Title: Syntaxin-binding protein, putative (PF3D7_0613700) in Plasmodium falciparum

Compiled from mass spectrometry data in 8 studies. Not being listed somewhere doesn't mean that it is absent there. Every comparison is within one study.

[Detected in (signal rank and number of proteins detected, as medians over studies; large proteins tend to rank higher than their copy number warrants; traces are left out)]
cultured cells (Plasmodium falciparum with Homo sapiens)  rank 910 of 2500 (1 study)
asexual blood stage (Plasmodium falciparum with Homo sapiens)  rank 1600 of 5900 (1 study)
gametocytes  rank 1400 of 4300 (1 study)
cultured cells  rank 1500 of 3800 (2 studies, 1300 to 1700)
stage V gametocytes  rank 1500 of 2300 (1 study)

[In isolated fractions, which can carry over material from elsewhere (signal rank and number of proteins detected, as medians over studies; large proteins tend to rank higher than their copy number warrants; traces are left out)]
gametocytes, 25-35% sucrose fraction  rank 330 of 1600 (1 study)

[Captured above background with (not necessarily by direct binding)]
PhIL1-BirA-GFP with biotin vs wild-type 3D7 with biotin — streptavidin pull-downs from Plasmodium falciparum PfPhIL1-BirA-GFP blood-stage parasites vs streptavidin pull-downs from Plasmodium falciparum 3D7 blood-stage parasites — 2.4× (n=2)
PfSAMS-GFP-BirA pull-down vs wild-type NF54 control pull-down — streptavidin pull-downs from schizont-stage Plasmodium falciparum NF54 parasites cultured in human erythrocytes — quantified only in PfSAMS BioID (n=3)